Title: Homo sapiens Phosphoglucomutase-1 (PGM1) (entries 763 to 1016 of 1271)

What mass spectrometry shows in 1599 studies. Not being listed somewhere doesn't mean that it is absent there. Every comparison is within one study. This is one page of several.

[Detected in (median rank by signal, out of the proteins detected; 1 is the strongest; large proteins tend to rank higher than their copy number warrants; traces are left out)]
aortic endothelial cells	no. 1700 of 6100 (2 studies, 1300 to 2000)
kidney organoids	no. 1300 of 3800 (2 studies, 1200 to 1500)
HFF-1 cells (Homo sapiens with Monkeypox virus)	no. 1200 of 3000 (1 study)
lung airway cells	no. 820 of 1500 (1 study)
epithelial cells	no. 1100 of 2900 (1 study)
aortic smooth muscle cells	no. 1600 of 5300 (1 study)
1411H cells	no. 990 of 2100 (1 study)
epiretinal membrane	no. 740 of 1200 (1 study)
intracellular in epithelial cells (Pseudomonas aeruginosa with Homo sapiens)	no. 1400 of 4200 (1 study)
VM-Cub-1 cells	no. 1100 of 2400 (1 study)
mature monocyte-derived dendritic cells (Homo sapiens with human herpesvirus 1)	no. 1300 of 3800 (1 study)
amniotic fluid	no. 910 of 1700 (2 studies, 830 to 990)
PeTa cells	no. 1300 of 3700 (1 study)
circulating osteoprogenitor cells	no. 1200 of 2900 (1 study)
glomerulus	no. 890 of 1600 (6 studies, 320 to 1100)
22Rv1 cells	no. 1600 of 5100 (9 studies, middle half 1000 to 1700)
HEK293A cells	no. 1500 of 4400 (1 study)
endothelial cells	no. 1500 of 4300 (1 study)
endothelial colony forming cells	no. 2000 of 8300 (1 study)
bile duct	no. 1500 of 4600 (1 study)
pancreatic cancer cells	no. 1800 of 6300 (3 studies, 1400 to 2000)
hCMEC/D3 cells	no. 1700 of 5500 (2 studies, 1200 to 2100)
lung endothelial cells	no. 2100 of 8500 (1 study)
mature monocyte-derived dendritic cells	no. 1400 of 3800 (1 study)
HGEK-16 gingival keratinocytes	no. 1300 of 3100 (1 study)
THP-1 macrophages (Homo sapiens with Vaccinia virus)	no. 1900 of 7200 (1 study)
MCF-7 cells	no. 1800 of 6500 (20 studies, middle half 1200 to 2500)
A375R cells	no. 1700 of 5600 (1 study)
iPSC-derived cardiomyocyte differentiation culture	no. 1500 of 4400 (1 study)
stratum corneum	no. 1400 of 3500 (1 study)
3D intestinal model (Homo sapiens with Entamoeba histolytica)	no. 820 of 1200 (1 study)
ES-2 cells	no. 1600 of 4800 (1 study)
brain endothelial cells	no. 2200 of 8500 (1 study)
gastric tumor tissue	no. 910 of 1500 (1 study)
vertebra bone marrow	no. 1800 of 5400 (1 study)
HUVEC	no. 1900 of 6300 (6 studies, 960 to 3300)
HGEK-16 gingival keratinocytes (Homo sapiens with Aggregatibacter actinomycetemcomitans)	no. 1400 of 3300 (1 study)
placental villi	no. 1400 of 3200 (1 study)
middle temporal gyrus	no. 1400 of 3200 (1 study)
cardiac endothelial cells	no. 2200 of 8400 (1 study)
mature monocyte-derived dendritic cells (Homo sapiens with human herpesvirus 2)	no. 1500 of 3800 (1 study)
THP-1 cells	no. 1800 of 5500 (14 studies, middle half 1500 to 2400)
monocyte-derived mature dendritic cells	no. 1500 of 3900 (1 study)
sensorimotor cortex	no. 1400 of 3200 (1 study)
intrahepatic cholangiocarcinoma cell lines	no. 1200 of 2700 (1 study)
C-28/I2 cells	no. 1500 of 3800 (1 study)
monocyte-derived mature dendritic cells (Homo sapiens with Human alphaherpesvirus 1)	no. 1500 of 3900 (1 study)
HMEC-1 cells	no. 1400 of 3300 (1 study)
semen	no. 1000 of 1800 (1 study)
MD55A3 cells	no. 2100 of 7700 (1 study)
SK-N-BE(2) cells (Homo sapiens with Human alphaherpesvirus 3)	no. 1800 of 5600 (1 study)
AMO-1 cells	no. 1500 of 3900 (2 studies, 1400 to 1700)
kidney endothelial cells	no. 2300 of 8500 (1 study)
ECRF24 cells	no. 1400 of 3300 (1 study)
monocyte-derived mature dendritic cells (Homo sapiens with Human alphaherpesvirus 2)	no. 1600 of 3900 (1 study)
placental villi (Homo sapiens with Zika virus)	no. 1400 of 3200 (1 study)
spleen	no. 1400 of 3200 (1 study)
IGROV1 cells	no. 1800 of 5200 (1 study)
iPSC-derived macrophages	no. 1700 of 4500 (4 studies, 1600 to 3200)
MDA-MB-435 cells	no. 1100 of 2000 (1 study)
HMC3 cells	no. 2300 of 8100 (2 studies, 1300 to 3300)
breast cell lines	no. 1200 of 2300 (1 study)
dermal lymphatic endothelial cells	no. 1700 of 4600 (1 study)
BT12 cells	no. 1300 of 2400 (1 study)
esophageal epithelium	no. 1300 of 2500 (1 study)
HK-2 cells	no. 1800 of 4600 (2 studies, 1200 to 2400)
SK-N-BE(2) cells	no. 2100 of 6600 (2 studies, 1800 to 2500)
naive pluripotent stem cells	no. 1700 of 4300 (1 study)
sperm	no. 1400 of 2600 (7 studies, 680 to 2000)
urine	no. 1300 of 2300 (4 studies, 600 to 1500)
HPDE cells	no. 1400 of 2500 (1 study)
LS1034 cells	no. 2400 of 7900 (1 study)
Huh7 cells (Homo sapiens with Dengue virus)	no. 1200 of 1800 (1 study)
hTERT-BJ-5ta fibroblasts	no. 1300 of 2300 (1 study)
neural stem cells	no. 2600 of 8400 (2 studies, 2200 to 3000)
BT40 cells	no. 1900 of 4600 (1 study)
Huh7 cells (Homo sapiens with Zika virus)	no. 1200 of 1800 (1 study)
HMy2.C1R cells	no. 2500 of 7700 (1 study)
MDA-MB-415 cells	no. 1800 of 4000 (1 study)
Huh7 cells (Homo sapiens with Poliovirus)	no. 1200 of 1800 (1 study)
low-grade serous ovarian cancer cells	no. 1700 of 3400 (1 study)
CuFi-5 cells	no. 1800 of 3700 (1 study)
neuroblastoma cells	no. 1400 of 2300 (2 studies, 180 to 2600)
HD-MB03 cells	no. 1900 of 4300 (2 studies, 1400 to 2400)
N/TERT-1 keratinocytes	no. 2400 of 6900 (1 study)
RH36 cells	no. 1900 of 4300 (1 study)
HCT-15 cells	no. 2300 of 5900 (2 studies, 840 to 3700)
HSMM-C3 cells	no. 1900 of 4100 (1 study)
H1688 cells	no. 1400 of 2200 (1 study)
C1R cells	no. 1400 of 2200 (1 study)
NCI-H23 cells	no. 2400 of 6100 (2 studies, 830 to 3900)
brainstem organoids	no. 1700 of 3000 (1 study)
MV4-11 cells	no. 2500 of 6700 (5 studies, 1600 to 3100)
melanoma tumor	no. 1600 of 2700 (1 study)
blastocyst	no. 2400 of 5800 (1 study)
acute myeloid leukemia cells	no. 2100 of 4300 (1 study)
PEO1 cells	no. 2500 of 6300 (1 study)
T-ALL cells	no. 1500 of 2100 (1 study)
coronary artery endothelial cells	no. 2300 of 4700 (3 studies, 1600 to 2500)
SK-N-BE(2)-C cells	no. 2300 of 4700 (1 study)
TIG-3 cells	no. 2700 of 6700 (1 study)
MCF7 and T47D cells	no. 2900 of 7400 (1 study)
umbilical vein endothelial cells	no. 2500 of 5600 (4 studies, 1000 to 3400)
THP-1 macrophages	no. 2500 of 5500 (6 studies, 1800 to 2800)
iPSC-derived endothelial cells	no. 2800 of 6700 (1 study)
OV231 cells	no. 3200 of 7200 (1 study)
LS174T cells	no. 2600 of 4700 (2 studies, 1100 to 4100)
BE(2)-C cells	no. 3300 of 7400 (1 study)
MEG-01 cells	no. 3500 of 7300 (2 studies, 3400 to 3500)
THP-1 cells (Homo sapiens with Semliki Forest virus)	no. 3000 of 4900 (1 study)
K562 cells	no. 3900 of 7500 (4 studies, 3000 to 4800)
lung microvascular endothelial cells	no. 3100 of 4600 (1 study)

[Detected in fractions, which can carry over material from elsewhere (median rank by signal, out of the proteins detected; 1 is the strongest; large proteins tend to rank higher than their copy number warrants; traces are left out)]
fibroblasts, cytosol	no. 170 of 6100 (1 study)
786-O cells, extracellular vesicles	no. 59 of 690 (1 study)
MDA-MB-231 cells, exosomes	no. 57 of 530 (1 study)
MDA-MB-468 cells, culture medium	no. 120 of 2400 (1 study)
fibroblasts, cytosol (Homo sapiens with Murine respirovirus)	no. 190 of 5900 (1 study)
retina, lysis buffer extract	no. 170 of 4400 (1 study)
primary hepatocytes, culture medium	no. 83 of 870 (1 study)
liver, RIPA-soluble fraction	no. 130 of 2200 (1 study)
white matter, extracellular vesicles	no. 170 of 3500 (1 study)
LNCaP cells, extracellular vesicles	no. 180 of 3800 (1 study)
HBEC34-KT cells, culture medium	no. 210 of 5000 (1 study)
liver, S9 fraction	no. 94 of 850 (1 study)
lung cancer cell lines, culture medium	no. 210 of 4100 (1 study)
MDA-MB-231 cells, culture medium	no. 170 of 2700 (3 studies, 140 to 170)
brain, total lysate	no. 110 of 1100 (1 study)
breast adipose tissue, extracellular vesicles	no. 160 of 2300 (1 study)
HPDE cells, culture medium	no. 150 of 2000 (1 study)
neutrophils, cytosol	no. 110 of 980 (2 studies, 91 to 120)
MDA-MB-231 cells, cytosol	no. 230 of 4200 (1 study)
MHCCLM3 cells, extracellular vesicles	no. 140 of 1500 (1 study)
HBEC3-KT cells, culture medium	no. 77 of 460 (1 study)
pancreatic ductal adenocarcinoma cells, secretome	no. 210 of 3100 (1 study)
liver, low-speed pellet	no. 230 of 3600 (1 study)
liver, microsomes	no. 260 of 3800 (1 study)
spinal cord, synaptoneurosomes	no. 310 of 5500 (1 study)
SUIT-2 cells, culture medium	no. 180 of 1900 (1 study)
HEK293 cells, culture medium	no. 190 of 1900 (2 studies, 120 to 260)
nasal epithelial cells, mucus	no. 270 of 4000 (1 study)
adipocytes, mitochondria	no. 200 of 2000 (1 study)
SiHa cells, cytoplasm	no. 220 of 2200 (1 study)
HepaRG cells, culture medium	no. 130 of 640 (1 study)
H1650 cells, culture medium	no. 140 of 730 (1 study)
bronchoalveolar lavage fluid, depleted of abundant proteins	no. 180 of 1200 (2 studies, 160 to 200)
Brodmann area 39 cortex, sarkosyl-insoluble fraction	no. 180 of 1200 (1 study)
bronchial epithelial cells, mucus	no. 320 of 4000 (1 study)
colorectal cancer cell lines, culture medium	no. 330 of 4100 (1 study)
adipocytes, culture medium	no. 210 of 1600 (1 study)
PC-3 cells, extracellular vesicles	no. 310 of 3600 (1 study)
U937 cells, culture medium	no. 240 of 2100 (1 study)
MHCC97L cells, extracellular vesicles	no. 200 of 1500 (1 study)
retina, RIPA buffer extract	no. 370 of 4600 (1 study)
amniotic epithelial cells, culture medium	no. 160 of 890 (1 study)
1411H cells, culture medium	no. 180 of 990 (1 study)
MDA-MB-231 cells, sheddome supernatant	no. 260 of 2100 (1 study)
HPDE6-C7 cells, cell-derived extracellular matrix	no. 140 of 570 (1 study)
prefrontal cortex, large extracellular vesicles	no. 190 of 1100 (1 study)
cerebral cortex, synaptoneurosomes	no. 440 of 5400 (1 study)
Huh7 cells, cytoplasm	no. 450 of 5700 (1 study)
articular cartilage explants, culture medium	no. 130 of 460 (1 study)
pancreatic cancer cell lines, culture medium	no. 330 of 2900 (2 studies, 280 to 380)
aorta, anion exchange late peak	no. 210 of 1200 (1 study)
PANC-1 cells, culture medium	no. 290 of 2200 (2 studies, 280 to 300)
frontal cortex, aggregate-depleted supernatant	no. 240 of 1500 (1 study)
HEK293T cells, culture medium	no. 240 of 1600 (1 study)
aorta, whole extract	no. 220 of 1200 (1 study)
metastatic melanoma tissue, extracellular vesicles	no. 480 of 6000 (1 study)
blood, depleted of abundant proteins	no. 170 of 710 (1 study)
MIHA cells, extracellular vesicles	no. 270 of 1800 (1 study)
Huh7 cells, culture medium	no. 240 of 1400 (1 study)
angular gyrus, Sarkosyl-soluble fraction	no. 410 of 4000 (1 study)
MRC-5 cells, extracellular vesicles	no. 190 of 830 (1 study)
cancer-associated fibroblasts, culture medium	no. 420 of 4100 (1 study)
HCC4006 cells, culture medium	no. 190 of 850 (1 study)
HCT116 cells, cytoplasm	no. 360 of 3000 (2 studies, 330 to 380)
platelets, secretome	no. 280 of 1900 (1 study)
SW480 cells, culture medium	no. 400 of 3700 (2 studies, 360 to 440)
placenta, culture medium	no. 150 of 490 (1 study)
SK-MEL-147 cells, extracellular vesicles	no. 150 of 500 (1 study)
H522 cells, culture medium	no. 240 of 1300 (1 study)
HEK293 cells, soluble fraction	no. 440 of 4300 (1 study)
PANC-1 cells, extracellular vesicles	no. 340 of 2500 (1 study)
amniotic mesenchymal stem cells, culture medium	no. 220 of 970 (1 study)
glioblastoma cells, culture medium	no. 340 of 2300 (1 study)
BxPC-3 cells, culture medium	no. 360 of 2600 (1 study)
lung, soluble fraction	no. 340 of 2300 (1 study)
KM12L4a cells, culture medium	no. 380 of 2700 (1 study)
HEK293F cells, cytosol	no. 400 of 2900 (1 study)
JEG-3 cells, extracellular vesicles (Homo sapiens with Zika virus)	no. 300 of 1600 (1 study)
JEG-3 cells, extracellular vesicles	no. 300 of 1600 (1 study)
A549 cells, culture medium	no. 400 of 2900 (2 studies, 380 to 430)
amniotic fluid, extracellular vesicles	no. 440 of 3400 (3 studies, 420 to 470)
hippocampus, lysis buffer extract	no. 500 of 4300 (1 study)
saliva, extracellular vesicles	no. 260 of 1100 (1 study)
MDS-L cells, nucleus	no. 380 of 2400 (1 study)
skeletal muscle, mitochondria-enriched fraction	no. 260 of 1100 (1 study)
H2228 cells, culture medium	no. 280 of 1300 (1 study)
H3255 cells, culture medium	no. 230 of 840 (1 study)
HEK293T cells, microsomes	no. 630 of 6400 (1 study)
wound fluid, peptide fraction (<30 kDa filtrate)	no. 230 of 840 (1 study)
retina, extracellular vesicles	no. 280 of 1300 (1 study)
HCT116 cells, culture medium	no. 390 of 2400 (2 studies, 290 to 480)
HEK293 cells, cytosol	no. 470 of 3500 (1 study)
MOLM-14 cells, extracellular vesicles	no. 420 of 2800 (1 study)
HEK293F cells, cytoplasm	no. 610 of 5700 (1 study)
Jurkat cells, extracellular vesicles	no. 450 of 3100 (2 studies, 240 to 660)
H1703 cells, culture medium	no. 270 of 1100 (1 study)
engineered vascular tissue, soluble extract	no. 740 of 8100 (1 study)
MIA PaCa-2 cells, soluble fraction	no. 370 of 2000 (1 study)
A431 cells, culture medium	no. 280 of 1100 (1 study)
16HBE14o- cells, extracellular vesicles	no. 290 of 1200 (1 study)
LoVo cells, culture medium	no. 400 of 2100 (1 study)
aortic valve, extracellular vesicles	no. 260 of 900 (1 study)
pancreatic stellate cells, culture medium	no. 400 of 2100 (1 study)
IMR-90 cells, soluble fraction	no. 730 of 7100 (1 study)
HNSCC cell lines, culture medium	no. 480 of 3000 (1 study)
MDA-MB-231 cells, extracellular vesicles	no. 300 of 1200 (4 studies, 180 to 350)
T128 cells, cell surface	no. 470 of 2800 (1 study)
iPSC-derived astrocytes, culture medium	no. 500 of 3100 (1 study)
H1975 cells, culture medium	no. 310 of 1200 (1 study)
angular gyrus, sarkosyl-insoluble fraction	no. 780 of 7500 (1 study)
virions (Human betaherpesvirus 5 with Homo sapiens)	no. 480 of 2800 (1 study)
frontal cortex, high-speed pellet	no. 300 of 1100 (1 study)
engineered vascular tissue, ECM-enriched extract (guanidine)	no. 820 of 7800 (1 study)
MHCC97L cells, culture medium	no. 310 of 1100 (1 study)
brain, sarkosyl-insoluble fraction	no. 470 of 2500 (1 study)
keratinocytes, culture medium	no. 380 of 1600 (1 study)
aorta, heparin cation exchange peak	no. 410 of 1900 (1 study)
BEAS-2B cells, cytoplasm	no. 590 of 3800 (1 study)
LS1034 cells, culture medium	no. 720 of 5700 (1 study)
COLO 205 cells, culture medium	no. 450 of 2200 (1 study)
aorta, anion exchange early peak	no. 340 of 1200 (1 study)
induced pluripotent stem cells, culture medium	no. 390 of 1600 (1 study)
blood plasma, depleted of abundant proteins	no. 470 of 2200 (4 studies, 150 to 1300)
HEK293T cells, FUS droplets	no. 490 of 2400 (1 study)
urine, extracellular vesicles	no. 480 of 2200 (4 studies, 260 to 780)
pancreatic cancer cell lines, cell surface	no. 610 of 3600 (1 study)
RKO cells, culture medium	no. 480 of 2200 (1 study)
HT-29 cells, culture medium	no. 500 of 2200 (1 study)
cerebrospinal fluid, bead-enriched fraction	no. 380 of 1300 (1 study)
stomach, ultrafiltrate below 10 kDa	no. 440 of 1700 (1 study)
appendix, lysosome-enriched fraction	no. 500 of 2100 (1 study)
iPSC-derived cortical neurons, insoluble fraction	no. 630 of 3200 (1 study)
skin, cellular extract	no. 430 of 1500 (1 study)
seminal plasma, extracellular vesicles	no. 540 of 2200 (1 study)
HCT116 cells, membranes	no. 560 of 2400 (1 study)
fibroblasts, culture medium	no. 480 of 1700 (1 study)
myotubes, culture medium	no. 580 of 2500 (1 study)
KG-1a cells, SMA-resistant membranes	no. 620 of 2700 (1 study)
primary NK cells, extracellular vesicles	no. 500 of 1700 (1 study)
C-33 A cells, cytoplasm	no. 580 of 2300 (1 study)
LAPC-4 cells, extracellular vesicles	no. 910 of 5600 (1 study)
Expi293F cells, extracellular vesicles	no. 660 of 2900 (1 study)